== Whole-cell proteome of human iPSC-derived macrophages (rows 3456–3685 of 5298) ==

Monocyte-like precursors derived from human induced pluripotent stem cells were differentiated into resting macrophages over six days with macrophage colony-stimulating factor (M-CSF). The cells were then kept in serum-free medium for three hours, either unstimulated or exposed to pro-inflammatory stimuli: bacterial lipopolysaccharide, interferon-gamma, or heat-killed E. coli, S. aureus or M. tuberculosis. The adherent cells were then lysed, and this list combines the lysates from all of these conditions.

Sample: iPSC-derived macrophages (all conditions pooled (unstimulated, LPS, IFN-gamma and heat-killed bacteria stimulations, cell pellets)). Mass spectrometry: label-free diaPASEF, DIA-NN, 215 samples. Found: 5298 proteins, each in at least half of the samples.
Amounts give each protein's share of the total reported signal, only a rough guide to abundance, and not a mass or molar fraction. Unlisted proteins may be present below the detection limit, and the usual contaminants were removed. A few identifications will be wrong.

GOLM2 (Protein GOLM2) [Q6P4E1]: 31 ppm, detected in 173 of 215; STRN4 (Striatin-4) [Q9NRL3]: 31 ppm, detected in 205 of 215; PTPN2 (Tyrosine-protein phosphatase non-receptor type 2) [P17706]: 31 ppm, detected in 194 of 215; RRP12 (RRP12-like protein) [Q5JTH9]: 31 ppm, detected in 209 of 215; CYBRD1 (Plasma membrane ascorbate-dependent reductase CYBRD1) [Q53TN4]: 31 ppm, detected in 172 of 215; IRAK4 (Interleukin-1 receptor-associated kinase 4) [Q9NWZ3]: 31 ppm, detected in 199 of 215; SEPTIN8 (Septin-8) [Q92599]: 31 ppm, detected in 212 of 215; PEF1 (Peflin) [Q9UBV8]: 31 ppm, detected in 195 of 215; WIPI1 (WD repeat domain phosphoinositide-interacting protein 1) [Q5MNZ9]: 31 ppm, detected in 193 of 215; MBD2 (Methyl-CpG-binding domain protein 2) [Q9UBB5]: 31 ppm, detected in 206 of 215; SH3TC1 (SH3 domain and tetratricopeptide repeat-containing protein 1) [Q8TE82]: 31 ppm, detected in 207 of 215; BECN1 (Beclin-1) [Q14457]: 31 ppm, detected in 189 of 215; SREK1 (Splicing regulatory glutamine/lysine-rich protein 1) [Q8WXA9]: 31 ppm, detected in 197 of 215.
PDCL (Phosducin-like protein) [Q13371]: 31 ppm, detected in 210 of 215; DNAJC5 (DnaJ homolog subfamily C member 5) [Q9H3Z4]: 31 ppm, detected in 182 of 215; TM7SF3 (Transmembrane 7 superfamily member 3) [Q9NS93]: 31 ppm, detected in 173 of 215; ARHGAP31 (Rho GTPase-activating protein 31) [Q2M1Z3]: 31 ppm; RRP1 (Ribosomal RNA processing protein 1 homolog A) [P56182]: 31 ppm, detected in 179 of 215; SARS2 (Serine--tRNA ligase, mitochondrial) [Q9NP81]: 31 ppm, detected in 203 of 215; TMED8 (Protein TMED8) [Q6PL24]: 31 ppm, detected in 187 of 215; GSTM1 (Glutathione S-transferase Mu 1) [P09488]: 31 ppm, detected in 191 of 215; MEPCE (7SK snRNA methylphosphate capping enzyme) [Q7L2J0]: 31 ppm; SPAST (Spastin) [Q9UBP0]: 31 ppm, detected in 208 of 215; TOP2A (DNA topoisomerase 2-alpha) [P11388]: 31 ppm, detected in 203 of 215; STK3 (Serine/threonine-protein kinase 3) [Q13188]: 31 ppm, detected in 214 of 215; SLAMF1 (Signaling lymphocytic activation molecule) [Q13291]: 31 ppm, detected in 116 of 215.
UBE3C (Ubiquitin-protein ligase E3C) [Q15386]: 31 ppm; ZEB2 (Zinc finger E-box-binding homeobox 2) [O60315]: 31 ppm; CANT1 (Soluble calcium-activated nucleotidase 1) [Q8WVQ1]: 31 ppm, detected in 187 of 215; HFE (Hereditary hemochromatosis protein) [Q30201]: 31 ppm, detected in 214 of 215; WDR75 (WD repeat-containing protein 75) [Q8IWA0]: 31 ppm, detected in 187 of 215; SLC15A4 (Solute carrier family 15 member 4) [Q8N697]: 31 ppm, detected in 176 of 215; SCAF11 (Protein SCAF11) [Q99590]: 31 ppm, detected in 181 of 215; FYB1 (FYN-binding protein 1) [O15117]: 31 ppm; TRMT5 (tRNA (guanine(37)-N(1))-methyltransferase) [Q32P41]: 31 ppm, detected in 202 of 215; PIK3C2A (Phosphatidylinositol 4-phosphate 3-kinase C2 domain-containing subunit alpha) [O00443]: 31 ppm, detected in 203 of 215; TPRKB (EKC/KEOPS complex subunit TPRKB) [Q9Y3C4]: 31 ppm, detected in 213 of 215; SMN1 (Survival motor neuron protein) [Q16637]: 30 ppm, detected in 176 of 215; GOSR1 (Golgi SNAP receptor complex member 1) [O95249]: 30 ppm, detected in 174 of 215.
SLC4A7 (Sodium bicarbonate cotransporter 3) [Q9Y6M7]: 30 ppm; CRYBG1 (Beta/gamma crystallin domain-containing protein 1) [Q9Y4K1]: 30 ppm, detected in 211 of 215; PLBD1 (Phospholipase B-like 1) [Q6P4A8]: 30 ppm, detected in 214 of 215; TEP1 (Telomerase protein component 1) [Q99973]: 30 ppm, detected in 200 of 215; RCSD1 (CapZ-interacting protein) [Q6JBY9]: 30 ppm, detected in 211 of 215; DNAJC2 (DnaJ homolog subfamily C member 2) [Q99543]: 30 ppm, detected in 202 of 215; PUM1 (Pumilio homolog 1) [Q14671]: 30 ppm, detected in 188 of 215; OTUD1 (OTU domain-containing protein 1) [Q5VV17]: 30 ppm, detected in 197 of 215; TNPO2 (Transportin-2) [O14787]: 30 ppm, detected in 203 of 215; DPY19L1 (Protein C-mannosyl-transferase DPY19L1) [Q2PZI1]: 30 ppm, detected in 184 of 215; TCF25 (Ribosome quality control complex subunit TCF25) [Q9BQ70]: 30 ppm, detected in 177 of 215; MAST3 (Microtubule-associated serine/threonine-protein kinase 3) [O60307]: 30 ppm, detected in 213 of 215; PARVB (Beta-parvin) [Q9HBI1]: 30 ppm, detected in 212 of 215.
MED23 (Mediator of RNA polymerase II transcription subunit 23) [Q9ULK4]: 30 ppm; GALT (Galactose-1-phosphate uridylyltransferase) [P07902]: 30 ppm, detected in 204 of 215; DTNA (Dystrobrevin alpha) [Q9Y4J8]: 30 ppm, detected in 201 of 215; ABCC4 (ATP-binding cassette sub-family C member 4) [O15439]: 30 ppm; RELCH (RAB11-binding protein RELCH) [Q9P260]: 30 ppm; MRPS9 (Small ribosomal subunit protein uS9m) [P82933]: 30 ppm, detected in 212 of 215; PI4KA (Phosphatidylinositol 4-kinase alpha) [P42356]: 30 ppm, detected in 213 of 215; DGUOK (Deoxyguanosine kinase, mitochondrial) [Q16854]: 30 ppm, detected in 173 of 215; CHKB (Choline/ethanolamine kinase) [Q9Y259]: 30 ppm, detected in 213 of 215; PPCDC (Phosphopantothenoylcysteine decarboxylase) [Q96CD2]: 30 ppm, detected in 190 of 215; NUDCD3 (NudC domain-containing protein 3) [Q8IVD9]: 30 ppm, detected in 188 of 215; THBS1 (Thrombospondin-1) [P07996]: 30 ppm; LXN (Latexin) [Q9BS40]: 30 ppm, detected in 188 of 215.
TRAPPC13 (Trafficking protein particle complex subunit 13) [A5PLN9]: 30 ppm, detected in 172 of 215; FTO (Alpha-ketoglutarate-dependent dioxygenase FTO) [Q9C0B1]: 30 ppm, detected in 192 of 215; PLXDC2 (Plexin domain-containing protein 2) [Q6UX71]: 30 ppm, detected in 212 of 215; FEZ2 (Fasciculation and elongation protein zeta-2) [Q9UHY8]: 30 ppm; MRPL21 (Large ribosomal subunit protein bL21m) [Q7Z2W9]: 30 ppm, detected in 213 of 215; ADRM1 (Proteasomal ubiquitin receptor ADRM1) [Q16186]: 30 ppm, detected in 201 of 215; MRPL28 (Large ribosomal subunit protein bL28m) [Q13084]: 30 ppm, detected in 206 of 215; VPS26B (Vacuolar protein sorting-associated protein 26B) [Q4G0F5]: 30 ppm, detected in 208 of 215; ZRANB2 (Zinc finger Ran-binding domain-containing protein 2) [O95218]: 30 ppm, detected in 175 of 215; AKAP17A (A-kinase anchor protein 17A) [Q02040]: 30 ppm, detected in 182 of 215; CAMK2G (Calcium/calmodulin-dependent protein kinase type II subunit gamma) [Q13555]: 30 ppm; AMACR (Alpha-methylacyl-CoA racemase) [Q9UHK6]: 30 ppm, detected in 214 of 215; MEF2C (Myocyte-specific enhancer factor 2C) [Q06413]: 30 ppm, detected in 186 of 215.
TNIP3 (TNFAIP3-interacting protein 3) [Q96KP6]: 30 ppm, detected in 121 of 215; PHF6 (PHD finger protein 6) [Q8IWS0]: 30 ppm, detected in 172 of 215; XAB2 (Pre-mRNA-splicing factor SYF1) [Q9HCS7]: 30 ppm, detected in 210 of 215; ARHGEF11 (Rho guanine nucleotide exchange factor 11) [O15085]: 30 ppm; NHP2 (H/ACA ribonucleoprotein complex subunit 2) [Q9NX24]: 30 ppm, detected in 213 of 215; PFDN4 (Prefoldin subunit 4) [Q9NQP4]: 30 ppm, detected in 180 of 215; CSNK1G1 (Casein kinase I isoform gamma-1) [Q9HCP0]: 30 ppm, detected in 198 of 215; GOLT1B (Vesicle transport protein GOT1B) [Q9Y3E0]: 30 ppm, detected in 214 of 215; HS2ST1 (Heparan sulfate 2-O-sulfotransferase 1) [Q7LGA3]: 30 ppm, detected in 210 of 215; RRM1 (Ribonucleoside-diphosphate reductase large subunit) [P23921]: 30 ppm, detected in 212 of 215; EOGT (EGF domain-specific O-linked N-acetylglucosamine transferase) [Q5NDL2]: 30 ppm, detected in 211 of 215; HERC5 (E3 ISG15--protein ligase HERC5) [Q9UII4]: 30 ppm, detected in 158 of 215; HSF1 (Heat shock factor protein 1) [Q00613]: 30 ppm, detected in 177 of 215.
UBXN7 (UBX domain-containing protein 7) [O94888]: 30 ppm, detected in 214 of 215; EIF1AD (Probable RNA-binding protein EIF1AD) [Q8N9N8]: 30 ppm, detected in 186 of 215; PPAT (Amidophosphoribosyltransferase) [Q06203]: 30 ppm, detected in 201 of 215; PTGFRN (Prostaglandin F2 receptor negative regulator) [Q9P2B2]: 30 ppm, detected in 194 of 215; USF2 (Upstream stimulatory factor 2) [Q15853]: 30 ppm, detected in 178 of 215; DCTN6 (Dynactin subunit 6) [O00399]: 30 ppm, detected in 190 of 215; MAX (Protein max) [P61244]: 30 ppm, detected in 175 of 215; UPF2 (Regulator of nonsense transcripts 2) [Q9HAU5]: 30 ppm; TSC2 (Tuberin) [P49815]: 30 ppm, detected in 209 of 215; STAG2 (Cohesin subunit SA-2) [Q8N3U4]: 30 ppm, detected in 213 of 215; PANK2 (Pantothenate kinase 2, mitochondrial) [Q9BZ23]: 30 ppm, detected in 208 of 215; TMEM205 (Transmembrane protein 205) [Q6UW68]: 30 ppm, detected in 166 of 215; CNOT2 (CCR4-NOT transcription complex subunit 2) [Q9NZN8]: 30 ppm, detected in 207 of 215.
NCAPH (Condensin complex subunit 2) [Q15003]: 30 ppm, detected in 199 of 215; TMEM70 (Transmembrane protein 70, mitochondrial) [Q9BUB7]: 29 ppm, detected in 172 of 215; LARS2 (Leucine--tRNA ligase, mitochondrial) [Q15031]: 29 ppm, detected in 214 of 215; VWA8 (von Willebrand factor A domain-containing protein 8) [A3KMH1]: 29 ppm, detected in 212 of 215; NUP188 (Nucleoporin NUP188) [Q5SRE5]: 29 ppm, detected in 199 of 215; TCEAL6/TCEAL3 (Transcription elongation factor A protein-like 6) [Q6IPX3]: 29 ppm, detected in 172 of 215; ZFP36 (mRNA decay activator protein ZFP36) [P26651]: 29 ppm, detected in 168 of 215; AKT1S1 (Proline-rich AKT1 substrate 1) [Q96B36]: 29 ppm, detected in 207 of 215; QNG1 (Queuosine 5'-phosphate N-glycosylase/hydrolase) [Q5T6V5]: 29 ppm, detected in 187 of 215; RNF214 (RING finger protein 214) [Q8ND24]: 29 ppm, detected in 205 of 215; DVL3 (Segment polarity protein dishevelled homolog DVL-3) [Q92997]: 29 ppm, detected in 145 of 215; GSTM4 (Glutathione S-transferase Mu 4) [Q03013]: 29 ppm, detected in 182 of 215; THOC5 (THO complex subunit 5) [Q13769]: 29 ppm, detected in 196 of 215.
SASH1 (SAM and SH3 domain-containing protein 1) [O94885]: 29 ppm, detected in 199 of 215; CHM (Rab proteins geranylgeranyltransferase component A 1) [P24386]: 29 ppm, detected in 190 of 215; TRPM4 (Transient receptor potential cation channel subfamily M member 4) [Q8TD43]: 29 ppm, detected in 204 of 215; MFAP1 (Microfibrillar-associated protein 1) [P55081]: 29 ppm, detected in 181 of 215; KCTD21 (BTB/POZ domain-containing protein KCTD21) [Q4G0X4]: 29 ppm, detected in 203 of 215; CDK2 (Cyclin-dependent kinase 2) [P24941]: 29 ppm, detected in 157 of 215; GPCPD1 (Glycerophosphocholine phosphodiesterase GPCPD1) [Q9NPB8]: 29 ppm; STK38 (Serine/threonine-protein kinase 38) [Q15208]: 29 ppm, detected in 213 of 215; FRMD8 (FERM domain-containing protein 8) [Q9BZ67]: 29 ppm, detected in 194 of 215; CTR9 (RNA polymerase-associated protein CTR9 homolog) [Q6PD62]: 29 ppm, detected in 189 of 215; TGS1 (Trimethylguanosine synthase) [Q96RS0]: 29 ppm, detected in 181 of 215; MECP2 (Methyl-CpG-binding protein 2) [P51608]: 29 ppm, detected in 195 of 215; EBNA1BP2 (Probable rRNA-processing protein EBP2) [Q99848]: 29 ppm, detected in 207 of 215.
FAM114A1 (Protein NOXP20) [Q8IWE2]: 29 ppm; P3H1 (Prolyl 3-hydroxylase 1) [Q32P28]: 29 ppm, detected in 208 of 215; CSTF2T (Cleavage stimulation factor subunit 2 tau variant) [Q9H0L4]: 29 ppm; NCBP3 (Nuclear cap-binding protein subunit 3) [Q53F19]: 29 ppm, detected in 187 of 215; CD58 (Lymphocyte function-associated antigen 3) [P19256]: 29 ppm, detected in 183 of 215; NDE1 (Nuclear distribution protein nudE homolog 1) [Q9NXR1]: 29 ppm, detected in 209 of 215; YARS2 (Tyrosine--tRNA ligase, mitochondrial) [Q9Y2Z4]: 29 ppm, detected in 208 of 215; SMAD5 (Mothers against decapentaplegic homolog 5) [Q99717]: 29 ppm, detected in 214 of 215; NUP85 (Nuclear pore complex protein Nup85) [Q9BW27]: 29 ppm, detected in 209 of 215; CD274 (Programmed cell death 1 ligand 1) [Q9NZQ7]: 29 ppm, detected in 112 of 215; HIRA (Protein HIRA) [P54198]: 29 ppm, detected in 203 of 215; UBP1 (Upstream-binding protein 1) [Q9NZI7]: 29 ppm, detected in 205 of 215; SAMD9 (Sterile alpha motif domain-containing protein 9) [Q5K651]: 29 ppm, detected in 194 of 215.
BRAT1 (Integrator complex assembly factor BRAT1) [Q6PJG6]: 29 ppm, detected in 199 of 215; PNKD (Probable thioesterase PNKD) [Q8N490]: 29 ppm, detected in 188 of 215; PAXX (Protein PAXX) [Q9BUH6]: 29 ppm, detected in 211 of 215; PPP2R5C (Serine/threonine-protein phosphatase 2A 56 kDa regulatory subunit gamma isoform) [Q13362]: 29 ppm, detected in 188 of 215; GALNT7 (N-acetylgalactosaminyltransferase 7) [Q86SF2]: 29 ppm, detected in 179 of 215; DOK1 (Docking protein 1) [Q99704]: 29 ppm, detected in 197 of 215; RTTN (Rotatin) [Q86VV8]: 29 ppm, detected in 158 of 215; NUB1 (NEDD8 ultimate buster 1) [Q9Y5A7]: 29 ppm, detected in 214 of 215; IFT25 (Intraflagellar transport protein 25 homolog) [Q9Y547]: 29 ppm; SNX29 (Sorting nexin-29) [Q8TEQ0]: 29 ppm; SPTAN1 (Spectrin alpha chain, non-erythrocytic 1) [Q13813]: 29 ppm, detected in 213 of 215; ARMC9 (LisH domain-containing protein ARMC9) [Q7Z3E5]: 29 ppm, detected in 201 of 215; EFR3A (Protein EFR3 homolog A) [Q14156]: 29 ppm, detected in 202 of 215.
BCL2L1 (Bcl-2-like protein 1) [Q07817]: 29 ppm; FN3K (Fructosamine-3-kinase) [Q9H479]: 29 ppm, detected in 185 of 215; UGDH (UDP-glucose 6-dehydrogenase) [O60701]: 29 ppm; PYCR2 (Pyrroline-5-carboxylate reductase 2) [Q96C36]: 29 ppm, detected in 212 of 215; SNTB2 (Beta-2-syntrophin) [Q13425]: 29 ppm, detected in 210 of 215; TMPPE (Transmembrane protein with metallophosphoesterase domain) [Q6ZT21]: 29 ppm, detected in 214 of 215; TRIP4 (Activating signal cointegrator 1) [Q15650]: 29 ppm, detected in 201 of 215; STRADA (STE20-related kinase adapter protein alpha) [Q7RTN6]: 29 ppm, detected in 180 of 215; CPM (Carboxypeptidase M) [P14384]: 29 ppm, detected in 193 of 215; INPP4A (Inositol polyphosphate-4-phosphatase type I A) [Q96PE3]: 29 ppm, detected in 212 of 215; SYMPK (Symplekin) [Q92797]: 29 ppm; EXD2 (Exonuclease 3'-5' domain-containing protein 2) [Q9NVH0]: 29 ppm; SELENBP1 (Methanethiol oxidase) [Q13228]: 29 ppm, detected in 214 of 215.
GNPNAT1 (Glucosamine 6-phosphate N-acetyltransferase) [Q96EK6]: 29 ppm; CHD2 (Chromodomain-helicase-DNA-binding protein 2) [O14647]: 29 ppm, detected in 214 of 215; TFCP2 (Alpha-globin transcription factor CP2) [Q12800]: 29 ppm; AP5M1 (AP-5 complex subunit mu-1) [Q9H0R1]: 29 ppm, detected in 212 of 215; MARS2 (Methionine--tRNA ligase, mitochondrial) [Q96GW9]: 29 ppm, detected in 214 of 215; ALDH2 (Aldehyde dehydrogenase, mitochondrial) [P05091]: 29 ppm, detected in 201 of 215; NMD3 (60S ribosomal export protein NMD3) [Q96D46]: 29 ppm, detected in 201 of 215; PPIC (Peptidyl-prolyl cis-trans isomerase C) [P45877]: 28 ppm, detected in 201 of 215; TRMT6 (tRNA (adenine(58)-N(1))-methyltransferase non-catalytic subunit TRM6) [Q9UJA5]: 28 ppm, detected in 176 of 215; SIN3A (Paired amphipathic helix protein Sin3a) [Q96ST3]: 28 ppm, detected in 208 of 215; VMA12 (Vacuolar ATPase assembly protein VMA12) [Q8N511]: 28 ppm, detected in 180 of 215; SCRN2 (Secernin-2) [Q96FV2]: 28 ppm, detected in 172 of 215; IMP3 (U3 small nucleolar ribonucleoprotein protein IMP3) [Q9NV31]: 28 ppm, detected in 214 of 215.
DDX60 (Probable ATP-dependent RNA helicase DDX60) [Q8IY21]: 28 ppm, detected in 210 of 215; DCPS (m7GpppX diphosphatase) [Q96C86]: 28 ppm, detected in 213 of 215; RALGAPA2 (Ral GTPase-activating protein subunit alpha-2) [Q2PPJ7]: 28 ppm, detected in 213 of 215; SLC1A5 (Neutral amino acid transporter B(0)) [Q15758]: 28 ppm, detected in 213 of 215; BCKDHB (2-oxoisovalerate dehydrogenase subunit beta, mitochondrial) [P21953]: 28 ppm, detected in 209 of 215; PTDSS1 (Phosphatidylserine synthase 1) [P48651]: 28 ppm, detected in 198 of 215; TRIP10 (Cdc42-interacting protein 4) [Q15642]: 28 ppm, detected in 193 of 215; FNIP2 (Folliculin-interacting protein 2) [Q9P278]: 28 ppm, detected in 162 of 215; IAH1 (Isoamyl acetate-hydrolyzing esterase 1 homolog) [Q2TAA2]: 28 ppm, detected in 212 of 215; TBC1D10B (TBC1 domain family member 10B) [Q4KMP7]: 28 ppm, detected in 206 of 215; TIA1 (Cytotoxic granule associated RNA binding protein TIA1) [P31483]: 28 ppm; SCAMP1 (Secretory carrier-associated membrane protein 1) [O15126]: 28 ppm, detected in 209 of 215; RASA2 (Ras GTPase-activating protein 2) [Q15283]: 28 ppm.
CRELD2 (Protein disulfide isomerase CRELD2) [Q6UXH1]: 28 ppm, detected in 181 of 215; TOR2A (Torsin-2A) [Q5JU69]: 28 ppm; ERLEC1 (Endoplasmic reticulum lectin 1) [Q96DZ1]: 28 ppm; ELP1 (Elongator complex protein 1) [O95163]: 28 ppm; EGLN1 (Egl nine homolog 1) [Q9GZT9]: 28 ppm, detected in 178 of 215; KCNJ2 (Inward rectifier potassium channel 2) [P63252]: 28 ppm, detected in 174 of 215; CSTF1 (Cleavage stimulation factor subunit 1) [Q05048]: 28 ppm, detected in 213 of 215; ZC3H12A (Endoribonuclease ZC3H12A) [Q5D1E8]: 28 ppm, detected in 155 of 215; CC2D1B (Coiled-coil and C2 domain-containing protein 1B) [Q5T0F9]: 28 ppm, detected in 214 of 215; KMO (Kynurenine 3-monooxygenase) [O15229]: 28 ppm, detected in 169 of 215; CRYBG3 (Very large A-kinase anchor protein) [Q68DQ2]: 28 ppm, detected in 183 of 215; HDDC2 (5'-deoxynucleotidase HDDC2) [Q7Z4H3]: 28 ppm, detected in 211 of 215; CIC (Protein capicua homolog) [Q96RK0]: 28 ppm, detected in 193 of 215.
DNTTIP2 (Deoxynucleotidyltransferase terminal-interacting protein 2) [Q5QJE6]: 28 ppm, detected in 193 of 215; MPV17 (Mitochondrial inner membrane protein Mpv17) [P39210]: 28 ppm, detected in 186 of 215; PLRG1 (Pleiotropic regulator 1) [O43660]: 28 ppm, detected in 184 of 215; GPAT3 (Glycerol-3-phosphate acyltransferase 3) [Q53EU6]: 28 ppm, detected in 188 of 215; PGPEP1 (Pyroglutamyl-peptidase 1) [Q9NXJ5]: 28 ppm, detected in 188 of 215; CCZ1B/CCZ1 (Vacuolar fusion protein CCZ1 homolog B) [P86790]: 28 ppm, detected in 201 of 215; MGME1 (Mitochondrial genome maintenance exonuclease 1) [Q9BQP7]: 28 ppm, detected in 214 of 215; SIAE (Sialate O-acetylesterase) [Q9HAT2]: 28 ppm, detected in 189 of 215; ELF1 (ETS-related transcription factor Elf-1) [P32519]: 28 ppm, detected in 203 of 215; ACYP2 (Acylphosphatase-2) [P14621]: 28 ppm, detected in 189 of 215; ATP2C1 (Calcium-transporting ATPase type 2C member 1) [P98194]: 28 ppm, detected in 212 of 215; KLC4 (Kinesin light chain 4) [Q9NSK0]: 28 ppm, detected in 190 of 215; RRP1B (Ribosomal RNA processing protein 1 homolog B) [Q14684]: 28 ppm, detected in 186 of 215.
PDE4B (3',5'-cyclic-AMP phosphodiesterase 4B) [Q07343]: 28 ppm, detected in 171 of 215; HMBS (Porphobilinogen deaminase) [P08397]: 28 ppm, detected in 213 of 215; LLPH (Protein LLP homolog) [Q9BRT6]: 28 ppm; ULK3 (Serine/threonine-protein kinase ULK3) [Q6PHR2]: 28 ppm; CDKN2AIP (CDKN2A-interacting protein) [Q9NXV6]: 28 ppm, detected in 207 of 215; OXR1 (Oxidation resistance protein 1) [Q8N573]: 28 ppm; USE1 (Vesicle transport protein USE1) [Q9NZ43]: 28 ppm, detected in 195 of 215; GLIPR2 (Golgi-associated plant pathogenesis-related protein 1) [Q9H4G4]: 28 ppm, detected in 211 of 215; SMPD4 (Sphingomyelin phosphodiesterase 4) [Q9NXE4]: 28 ppm, detected in 214 of 215.